# LOC103639131 (Nop domain-containing protein) in Zea mays [A0A804R453]

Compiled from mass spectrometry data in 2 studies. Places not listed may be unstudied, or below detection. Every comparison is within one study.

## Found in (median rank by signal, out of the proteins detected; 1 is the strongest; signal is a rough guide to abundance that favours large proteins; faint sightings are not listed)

root  #620 of 990 (1 study)

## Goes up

PEG osmotic stress vs control in tolerant line [leaves of popcorn maize seedlings of the osmotic-tolerant inbred line 1824-2]: 2.1x (n=3)
PEG osmotic stress vs control in sensitive line [leaves of popcorn maize seedlings of the osmotic-sensitive inbred line 1877-3]: 3.5x (n=3)